## Targeted phenolic profile of old apple (Malus domestica) leaves

Mature leaves were collected from apple trees in a germplasm collection and extracted in methanol. A targeted LC-MS/MS method measured a fixed panel of phenolic compounds: dihydrochalcones, flavan-3-ols, hydroxycinnamic acids and the hydroquinone glucoside arbutin. The study asked why apple, pear and their hybrid differ in dihydrochalcone and arbutin content.

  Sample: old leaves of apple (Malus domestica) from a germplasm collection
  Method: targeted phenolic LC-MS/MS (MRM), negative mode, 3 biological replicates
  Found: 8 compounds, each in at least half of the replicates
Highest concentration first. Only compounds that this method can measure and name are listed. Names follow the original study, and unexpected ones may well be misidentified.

1. Phloridzin
2. Epicatechin
3. Procyanidin B1
4. Ellagic acid
5. Phloretin
6. Eriodictyol
7. Procyanidin B3
8. Epigallocatechin: detected in 2 of 3

Phloridzin, the dihydrochalcone glucoside typical of apple, far exceeds every other compound, with its aglycone phloretin also present. Epicatechin and procyanidin B1 are the next most abundant. Arbutin was not detected, and only the compounds in the targeted panel were measured.